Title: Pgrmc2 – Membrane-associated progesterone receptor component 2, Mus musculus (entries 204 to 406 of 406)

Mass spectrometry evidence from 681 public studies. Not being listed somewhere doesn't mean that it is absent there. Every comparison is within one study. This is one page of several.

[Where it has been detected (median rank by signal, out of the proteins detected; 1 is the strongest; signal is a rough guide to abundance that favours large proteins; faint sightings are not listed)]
- head | no. 2100 of 5800 (1 study)
- bone marrow pro/pre-B cells | no. 1800 of 4200 (1 study)
- colon | no. 1600 of 3400 (9 studies, middle half 1300 to 1800)
- Hoxb8-FL cells | no. 1400 of 2600 (1 study)
- embryo head | no. 2400 of 7400 (1 study)
- dentate gyrus granule cell layer | no. 1700 of 3700 (1 study)
- aortic arch | no. 1100 of 1700 (1 study)
- Hoxb8 progenitor cells | no. 1900 of 4800 (1 study)
- B16-F10 cells | no. 2400 of 7400 (1 study)
- diaphragm | no. 2200 of 6100 (1 study)
- lung adenocarcinoma cells | no. 2100 of 5500 (1 study)
- anterior presomitic mesoderm | no. 2500 of 7500 (1 study)
- bone marrow-derived macrophages (Mus musculus with Mycobacterium avium) | no. 1300 of 2100 (1 study)
- glomerulus | no. 1900 of 4200 (5 studies, 890 to 2300)
- bone marrow neutrophils | no. 1900 of 4100 (2 studies, 1700 to 2000)
- bone marrow-derived dendritic cells (Mus musculus with Murine coronavirus) | no. 1500 of 2600 (1 study)
- Ba/F3 cells | no. 2100 of 5300 (2 studies, 2100 to 2200)
- lens | no. 1600 of 3100 (2 studies, 1400 to 1800)
- Pfa1 embryonic fibroblasts | no. 1300 of 1900 (1 study)
- pre-B cells | no. 1600 of 3000 (2 studies)
- quadriceps muscle | no. 1900 of 4200 (2 studies, 1600 to 2100)
- embryonic stem cells | no. 2100 of 5200 (20 studies, middle half 1600 to 2300)
- thalamus | no. 2700 of 8800 (1 study)
- naive CD4+ T cells | no. 1800 of 3800 (3 studies, 1500 to 2000)
- neuroblastoma tumor | no. 2700 of 8200 (2 studies, 1400 to 3900)
- forepaw | no. 1700 of 3500 (1 study)
- muscle satellite cells | no. 1500 of 2700 (1 study)
- soleus muscle | no. 2100 of 4800 (5 studies, 690 to 2200)
- tail tendon | no. 1500 of 2300 (1 study)
- somites | no. 2600 of 7500 (1 study)
- colon (Mus musculus with Citrobacter rodentium) | no. 2100 of 4700 (1 study)
- heart infarct border zone | no. 1600 of 2900 (1 study)
- cortical GFP-negative cells | no. 1900 of 3900 (2 studies, 1800 to 2000)
- cortical thymic epithelial cells | no. 1700 of 2900 (1 study)
- Th2 cells | no. 2600 of 7200 (2 studies, 2300 to 2900)
- lineage-negative bone marrow cells | no. 1900 of 4000 (1 study)
- nucleus pulposus | no. 2000 of 4300 (1 study)
- spermatogonia | no. 2400 of 5900 (2 studies, 2000 to 2800)
- B cells | no. 2400 of 6000 (3 studies, 1400 to 3400)
- Hoxb8-derived neutrophils | no. 1900 of 3900 (1 study)
- retinal progenitor cells | no. 2100 of 4700 (1 study)
- neural stem cells | no. 2000 of 4000 (3 studies, 1200 to 2500)
- posterior presomitic mesoderm | no. 2700 of 7400 (1 study)
- colon epithelial cells | no. 2200 of 4700 (5 studies, 340 to 3200)
- mixed forebrain culture | no. 1900 of 3300 (1 study)
- immortalized macrophages | no. 2300 of 4900 (1 study)
- activated CD4+ T cells | no. 2200 of 4600 (2 studies, 2000 to 2400)
- IMG microglial cells | no. 2900 of 7700 (2 studies, 1600 to 4200)
- AML12 cells | no. 2100 of 4100 (3 studies, 2100 to 2200)
- cecum | no. 2200 of 4200 (1 study)
- B16 cells | no. 2500 of 5600 (1 study)
- reprogrammed hepatocytes | no. 2100 of 3800 (1 study)
- muscle | no. 2000 of 3500 (2 studies, 1800 to 2300)
- forearm bone | no. 2700 of 6400 (1 study)
- bone marrow monocytes | no. 2200 of 4100 (1 study)
- colon epithelium (Mus musculus with Citrobacter rodentium) | no. 2700 of 6300 (1 study)
- neocortex | no. 2500 of 5100 (1 study)
- Purkinje cells | no. 1800 of 2600 (1 study)
- LLC cells | no. 2600 of 5500 (1 study)
- pluripotent stem cells | no. 3000 of 7000 (1 study)
- osteoclasts | no. 2100 of 3400 (1 study)
- blood myeloid cells | no. 2800 of 6000 (1 study)
- cortical neurons (Mus musculus with West Nile virus) | no. 2500 of 4800 (1 study)
- ventral tegmental area | no. 2100 of 3200 (1 study)
- blood basophils | no. 2200 of 3700 (1 study)
- naive CD8+ T cells | no. 2500 of 4700 (2 studies, 2400 to 2700)
- synovial fluid cells | no. 2100 of 3100 (1 study)
- Th17 cells | no. 2500 of 4600 (2 studies, 1200 to 3800)
- NSC-34 cells | no. 3000 of 6300 (1 study)
- mIMCD-3 cells | no. 2700 of 5100 (2 studies, 2600 to 2700)
- mammary xenograft tumor (Homo sapiens with Mus musculus) | no. 3400 of 8100 (1 study)
- femur | no. 3000 of 6200 (1 study)
- cortico-hippocampal neurons | no. 2400 of 3800 (1 study)
- heart left ventricle | no. 2500 of 4200 (3 studies, 1900 to 2900)
- prefrontal cortex | no. 3000 of 5600 (4 studies, 2500 to 3400)
- cortical astrocytes | no. 3200 of 6500 (1 study)
- liver endothelial cells | no. 2600 of 4100 (1 study)
- blood progenitor cells | no. 3700 of 8300 (1 study)
- pelvis | no. 3200 of 6100 (1 study)
- lymph node T cells | no. 3500 of 7000 (1 study)
- primary neurons | no. 4000 of 9200 (1 study)
- N9 microglia | no. 3400 of 6300 (1 study)
- preosteoclasts | no. 3200 of 5600 (1 study)
- MH22a cells | no. 3700 of 6300 (1 study)

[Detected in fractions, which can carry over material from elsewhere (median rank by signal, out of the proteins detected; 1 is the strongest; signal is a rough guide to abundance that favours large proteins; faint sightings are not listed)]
- small intestinal epithelial cells, membranes | no. 290 of 6400 (1 study)
- mesothelial cells, membranes | no. 290 of 6000 (1 study)
- dental epithelium, nucleus | no. 190 of 2000 (1 study)
- hepatic stellate cells, membranes | no. 290 of 3900 (1 study)
- GT1-7 cells, light organelle pellet | no. 350 of 3500 (1 study)
- adipocytes, extracellular vesicles | no. 250 of 1800 (1 study)
- bone marrow, membranes | no. 620 of 8500 (1 study)
- GT1-7 cells, mitochondria | no. 490 of 3400 (1 study)
- brain microvessels, microvascular fragments | no. 820 of 9100 (1 study)
- striatum, synaptosomes | no. 780 of 7800 (1 study)
- brown adipocytes, mitochondria | no. 510 of 3200 (1 study)
- liver, mitochondria | no. 470 of 2600 (2 studies, 330 to 600)
- bone marrow, cytoplasm | no. 850 of 8000 (1 study)
- induced regulatory T cells, cell surface | no. 480 of 2400 (1 study)
- brain, extracellular vesicles | no. 610 of 3700 (1 study)
- gonadal white adipocytes, culture medium | no. 860 of 6900 (1 study)
- liver, cytoplasm | no. 950 of 6600 (1 study)
- cortical neuron neurites, neurites | no. 900 of 4500 (1 study)
- J774 macrophages, light membranes | no. 760 of 3100 (1 study)
- cortical neuron soma, soma | no. 1100 of 5800 (1 study)
- embryonic fibroblasts, membranes | no. 850 of 3700 (1 study)
- C2C12 cells, cytoplasm | no. 1200 of 6900 (1 study)
- intestinal organoids, mitochondria | no. 770 of 2700 (1 study)
- retina, membranes | no. 1000 of 4200 (1 study)
- skeletal muscle, soluble fraction | no. 900 of 3100 (1 study)
- lung, extracellular vesicles | no. 1000 of 3600 (1 study)
- gastrocnemius muscle, soluble fraction | no. 1200 of 4300 (1 study)
- hippocampus, synaptosomes | no. 1600 of 6600 (2 studies, 1100 to 2000)
- brain endothelial cells, extracellular vesicles | no. 1400 of 4900 (1 study)
- cerebral cortex, synaptosomes | no. 2300 of 8100 (1 study)

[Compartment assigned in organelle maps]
- endoplasmic reticulum | cortical neurons, primary neurons
- endoplasmic reticulum and golgi apparatus | E14TG2a cells

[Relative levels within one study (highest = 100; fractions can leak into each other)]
- lung 100, spleen 42, thymus 38, kidney 37
- late 2-cell embryo 100, 4-cell embryo 100, late 1-cell embryo 86, MII oocytes 75, down to blastocyst 46
- gonadal adipose tissue 100, subcutaneous white adipose tissue 86, stomach 37, lung 36, down to spleen 17
- sciatic nerve 100, dorsal root ganglion 87, paw skin 83, dorsal spinal cord 44
- fractions of neural stem cells: nucleus 100, whole 92, cytosol 25
- fractions of 4T1 cells: 2800 g pellet 100, blebbisomes 90, motile vesicles 47, large extracellular vesicles 32, down to small extracellular vesicles 5

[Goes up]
- cytoplasmic fraction of bone marrow cells from INR leukemic mice co-cultured with bone marrow endothelial cells; Compound 27 Elovl1 inhibitor (5 days) vs vehicle: 1.7× (n=3)
- FFPE colon tissue of mice; DSS colitis vs untreated: quantified only in DSS (n=3)
- mouse embryonic fibroblasts and early iPSC colonies during reprogramming with Yamanaka factors; CYLD-deficient vs wild-type, day 3 of reprogramming: 1.8× (n=3)
- mouse embryonic fibroblasts and early iPSC colonies during reprogramming with Yamanaka factors; CYLD-deficient vs wild-type, day 4 of reprogramming: 1.7× (n=3)
- mouse embryonic stem cells (E14TG2a) differentiated towards epiblast-like cells; 48 h of epiblast-like cell induction vs untreated: 1.6× (n=4)
- mouse embryonic stem cell-derived gastruloids; 48 h vs 0 h: 1.6× (n=3)
- mouse embryonic stem cell-derived gastruloids; 120 h vs 0 h: 1.5× (n=3)
- hearts of 26-day-old Bud23 fl/fl mice; Bud23 knockout (Mck-Cre) vs Cre-negative littermate control: 1.6× (n=3)
- heart tissue of mice; heterozygous Chchd10 mutant knock-in vs wild type: 1.3× (n=4)
- heart of young mice; cardiac-specific Cox10 knockout vs wild type: 1.6× (n=5)
- heart tissue of mice; Barth syndrome model vs wild type, both given solvent: 2.9× (n=3)
- NP-40 soluble fraction of left ventricles of 14-17 week old mice; Rbm20 R636Q knock-in vs wild type: 1.4× (n=6)
- left ventricular heart tissue of mice with cardiomyocyte-selective Rhot1/2 deletion or controls; cardiomyocyte Rhot1/2 knockout vs control, at 4 weeks of age: 1.3× (n=6)
- mouse HL-1 cardiomyocyte cells; hypoxia (10% O2) 48 h vs normoxia: 4.9× (n=3)
- mini-gut organoids grown from mouse Lgr5+ intestinal stem cells in Matrigel; differentiated enterocyte-like state (Wnt inhibition with IWP-2) vs crypt-like state (Wnt stimulation with CHIR99021): 1.8× (n=3)
- mini-gut organoids grown in Matrigel from mouse Lgr5+ intestinal stem cells; differentiated (Wnt inhibition, IWP-2) vs crypt-like (Wnt stimulation, CHIR99021): 1.7× (n=3)
- cultured mouse keratinocytes co-cultured with dermal fibroblasts; Foxn1 overexpression vs GFP control, both in hypoxia: 1.5×
- mitochondria isolated from liver of adult C3H/HeJ mice; DEN-induced tumor vs nontumor tissue of DEN-treated mice: 1.6× (n=9)
- liver of female Lal-/- (lysosomal acid lipase-deficient) mice; lanifibranor (30 mg/kg, 21 days) vs vehicle: 1.6× (n=4)
- cytoplasmic fraction of livers from 3-month-old C57BL/6 mice; hepatocyte-specific Atg7 knockout vs control: 3.1×
- cytoplasmic fraction of livers from 3-month-old C57BL/6 mice; hepatocyte Atg7 knockout with p62 S351A vs control: 2.4×
- cytoplasmic fraction of livers from 3-month-old C57BL/6 mice; hepatocyte Atg7 knockout with p62 T352A vs control: 1.8×
- cultured primary mouse mast cells; IL-4 vs untreated: 2.4× (n=4)
- cultured primary mouse mast cells; IgE and IL-4 vs untreated: 2.5× (n=4)
- cultured primary mouse mast cells; IL-4 and IL-33 vs untreated: 1.8× (n=4)
- mouse embryonic fibroblast (MEF) cells; osmotic stress (sucrose 450 mosm/L, 24 h) vs control medium, both mock transfected: 1.8× (n=5)
- mouse embryonic fibroblast (MEF) cells; osmotic stress (sucrose 450 mosm/L, 24 h) vs control medium, both Bpgm knockdown: 1.5× (n=5)
- CD11b-positive microglia isolated from cerebrum of mice; APP NL-G-F knock-in vs wild type, 12 months old: 1.5× (n=3)
- purified monocytic myeloid-derived suppressor cells differentiated ex vivo from bone marrow of C57BL/6 mice vs ex vivo differentiated bone marrow-derived myeloid cells of C57BL/6 mice cultured in B16F0-MCSF conditioned medium; monocytic MDSC vs TAM: 4.6× (n=3)
- neocortex lysate of CD-1 mice; E15.5 vs E14: 2.2× (n=3)
- oocytes isolated from mouse ovaries; postnatal day 15 vs day 10: 1.6× (n=6)
- islets of Langerhans from young adult mice; beta-cell Atg7 knockout vs littermate control: 1.7× (n=3)
- tibialis anterior skeletal muscle of adult mice; p300/CBP double knockout (day 5) vs wild type: 1.3× (n=3)
- sorted male germ cells from mouse testis; zygotene vs leptotene spermatocytes: 1.8× (n=3)
- visual cortex of adult mice; miR-29a LNA antagomir vs scrambled LNA, group S: 1.6× (n=4)

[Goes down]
- B cells purified from lymph nodes of adult C57BL/6 mice; anti-CD40 + IL-4 (40 h) vs naive: 1.6× (n=3)
- B cells purified from lymph nodes of adult C57BL/6 mice; anti-IgM + anti-CD40 (40 h) vs naive: 1.6× (n=3)
- B cells purified from lymph nodes of adult C57BL/6 mice; anti-IgM + IL-4 (40 h) vs naive: 1.7× (n=3)
- interscapular brown adipose tissue of mice; high-fat diet vs normal chow diet: 1.4× (n=4)
- decellularized extracellular matrix of colon from mice; DSS colitis day 80 vs healthy: 6.2× (n=5)
- epididymal visceral white adipose tissue of mice; 8 weeks high-fat diet vs 8 weeks regular chow: 3.5× (n=5)
- epididymal visceral white adipose tissue of mice; 4 weeks high-fat diet then 4 weeks chow vs 8 weeks regular chow: 3.3× (n=5)
- liver of BALB/c nude mice; SEKI melanoma xenograft cachexia vs tumour-free controls, females: 1.5× (n=2)
- liver of adult mice fed a high-fat, high-fructose, high-cholesterol (HFFC) diet; arachidonic acid-rich ARASCO oil diet vs standard HFFC diet, in Faah S268D knock-in mice: 1.5× (n=7)
- cytoplasmic fraction of livers from 3-month-old C57BL/6 mice; p62 T352A knock-in vs p62 wild type, both with hepatocyte Atg7 knockout: 1.8×
- liver of mice; long-acting glucagon analogue vs vehicle, chow diet: 1.5× (n=4)
- primary hepatocytes isolated from liver of adult male C57BL/6NTac mice and 2D-cultured vs liver of adult male C57BL/6NTac mice; 24 h 2D culture of primary hepatocytes vs whole liver: 2.3× (n=8)
- superior mesenteric artery of 14-week-old mice; smooth muscle-specific LRP1 knockout vs wild type: 1.9× (n=4)

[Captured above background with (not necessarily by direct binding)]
- streptavidin pull-downs of V5-FZD4-BioID from mouse bEnd.3 brain endothelial cells vs streptavidin pull-downs of GFP-BioID from mouse bEnd.3 brain endothelial cells; FZD4-BioID pull-down vs GFP-BioID pull-down: 76× (n=2)
- RNA-bound peptides from brain cells of 12-week-old wild-type and R6/2 Huntington's disease model mice; UV cross-linked vs non-cross-linked, wild type: 3.6× (n=5)
- streptavidin pull-downs from mouse HT-22 hippocampal cells; BACE1-BirA (24 h biotin) vs sham-transfected control (48 h biotin): quantified only in BACE1-BirA 24 h (n=3)
- streptavidin pull-downs from mouse HT-22 hippocampal cells; BACE1-BirA (48 h biotin) vs sham-transfected control (48 h biotin): quantified only in BACE1-BirA 48 h (n=3)
- pull-downs with avidin beads from mouse liver lysate; RACK2 pull-down vs beads without RACK2: 25× (n=2)
- streptavidin pull-downs from mouse MuTuDC dendritic cells expressing TurboID-IRAP; biotin added vs no biotin, after yeast cell uptake: quantified only in with biotin (n=4)
- sciatic nerve axoplasm of mice, pulled down with biotinylated RNA; B2 SINE 5' fragment RNA pull-down vs biotin-only pull-down: 2.7× (n=3)
- sciatic nerve axoplasm of mice, pulled down with biotinylated RNA; B2 SINE 3' fragment RNA pull-down vs biotin-only pull-down: 2.6× (n=3)

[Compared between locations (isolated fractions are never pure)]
- extracellular vesicles from mouse 4T1 breast cancer cells; MoVes vs small EVs: 9.9× higher (n=3)
- Mus musculus; brain capillary fraction vs whole brain lysate: 1.6× higher (n=4)
- Mus musculus; isolated brain endothelial cells vs full brain tissue: 2× higher (n=4)
- Mus musculus; dorsal spinal cord vs dorsal root ganglia: 2× lower (n=6)
- Mus musculus; liver vs brain: 1.6× higher (n=2)
- Mus musculus; lung vs kidney: 2.2× higher (n=3)
- Mus musculus nuclear extract; lung vs liver, ZT7: 2× higher (n=3)
- mouse neural stem cells; nucleus vs cytosol: 4× higher (n=4)
- Mus musculus; sorted mast cells vs total peritoneal exudate cells: 2× higher (n=6)
- Mus musculus; outer nuclear layer vs photoreceptor segments, in control mice: 1.6× higher (n=6)
- heart tissue of mice; right atrium vs right ventricle: 1.7× higher (n=3)
- Mus musculus T-cell blasts; TIS vs parental cell lysate: 3.6× lower (n=3)
- Mus musculus T-cell blasts; exosomes vs parental cell lysate: 2.1× lower (n=3)

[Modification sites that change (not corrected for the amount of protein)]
- S202 phosphorylation (Q80UU9): mouse 3T3-L1 adipocytes differentiated in culture; chronic insulin vs untreated, both insulin-stimulated: 1.6× higher (n=4)
- S202 phosphorylation (Q80UU9): mouse 3T3-L1 adipocytes differentiated in culture; antimycin A vs untreated, both insulin-stimulated: 1.6× higher (n=4)
- S202 phosphorylation (Q80UU9): mouse 3T3-L1 adipocytes differentiated in culture; dexamethasone vs untreated, both unstimulated: 1.6× lower (n=4)
- S98 phosphorylation (Q80UU9): mouse 3T3-L1 adipocytes differentiated in culture; dexamethasone vs untreated, both insulin-stimulated: 4.4× higher (n=4)
- S98 phosphorylation (Q80UU9): mouse 3T3-L1 adipocytes differentiated in culture; TNF vs untreated, both insulin-stimulated: 1.8× higher (n=4)
- S98 phosphorylation (Q80UU9): mouse 3T3-L1 adipocytes differentiated in culture; antimycin A vs untreated, both insulin-stimulated: 17× higher (n=4)
- S98 phosphorylation (Q80UU9): mouse 3T3-L1 adipocytes differentiated in culture; dexamethasone vs untreated, both unstimulated: 2.9× higher (n=4)
- S98 phosphorylation (Q80UU9): mouse 3T3-L1 adipocytes differentiated in culture; antimycin A vs untreated, both unstimulated: 12× higher (n=4)
- S98 phosphorylation (Q80UU9): mouse Ba/F3 cells expressing FLT3-ITD with the insertion in the juxtamembrane domain; quizartinib (24 h) vs untreated: 2.9× higher (n=4)
- S98 phosphorylation (Q80UU9): hippocampus of adult male C57BL/6N mice; pilocarpine-induced status epilepticus vs mock treatment, both 4 h after, diazepam given to both: 1.4× higher (n=4)
- S98 phosphorylation (Q80UU9): liver of mice undergoing partial hepatectomy; 48 h after partial hepatectomy vs before (0 h): 16× higher (n=2)
- S98 phosphorylation (Q80UU9): liver of mice; long-acting glucagon analogue vs vehicle, chow diet: 2.1× lower (n=4)